== Oryza sativa LKHA4, Leucine aminopeptidase ==

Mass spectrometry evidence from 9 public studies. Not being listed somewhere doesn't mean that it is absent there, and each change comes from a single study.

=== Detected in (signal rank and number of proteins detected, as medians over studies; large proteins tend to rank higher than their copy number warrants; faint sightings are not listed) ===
leaf: no. 750 of 6200 (5 studies, 540 to 950)
shoot (Oryza sativa with Rhizoctonia solani): no. 680 of 4300 (1 study)
leaf (Oryza sativa with Magnaporthe oryzae): no. 540 of 2300 (1 study)
shoot: no. 770 of 4300 (1 study)
seed: no. 980 of 6000 (1 study)
seedling: no. 900 of 4200 (1 study)
anther: no. 680 of 1700 (1 study)
cultured cells: no. 1300 of 1900 (1 study)

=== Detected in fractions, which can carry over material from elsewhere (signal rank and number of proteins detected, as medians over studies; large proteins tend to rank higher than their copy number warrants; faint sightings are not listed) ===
shoot, extracellular vesicles: no. 970 of 3900 (1 study)